Title: Vitis vinifera VIT_08s0007g01430 Universal stress protein PHOS32

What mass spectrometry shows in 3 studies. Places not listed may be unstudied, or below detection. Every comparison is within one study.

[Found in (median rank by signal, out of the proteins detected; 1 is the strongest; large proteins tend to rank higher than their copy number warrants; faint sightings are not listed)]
leaf [no. 450 of 2900 (1 study)]
leaf (Vitis vinifera with Grapevine red blotch virus) [no. 480 of 3000 (1 study)]
berry skin (Vitis vinifera with Vitis berlandieri with Vitis riparia) [no. 360 of 1000 (1 study)]
berry skin [no. 500 of 1000 (1 study)]
berry skin (Vitis vinifera with Vitis labrusca) [no. 460 of 820 (1 study)]
young leaf (Vitis vinifera with Grapevine red blotch virus) [no. 940 of 2400 (1 study)]
young leaf [no. 970 of 2400 (1 study)]
leaf petiole [no. 1500 of 3900 (1 study)]
leaf petiole (Vitis vinifera with Grapevine red blotch virus) [no. 1600 of 4000 (1 study)]

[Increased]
berry mesocarp of Niagara Rosada grapevine | post-veraison vs pre-veraison | 3-fold (n=3)